## Mycolicibacterium smegmatis Glutamyl-tRNA(Gln) amidotransferase subunit A (gatA)

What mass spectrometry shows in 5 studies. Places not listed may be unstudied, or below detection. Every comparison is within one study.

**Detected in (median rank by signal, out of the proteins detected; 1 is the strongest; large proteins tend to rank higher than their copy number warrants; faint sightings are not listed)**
- cultured cells; rank 300 of 3200 (4 studies, 220 to 320)

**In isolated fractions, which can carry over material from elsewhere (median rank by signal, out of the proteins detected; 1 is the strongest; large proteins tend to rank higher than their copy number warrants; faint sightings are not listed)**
- cultured cells, soluble fraction; rank 180 of 1600 (1 study)
- cultured cells, ribosomes; rank 580 of 3100 (1 study)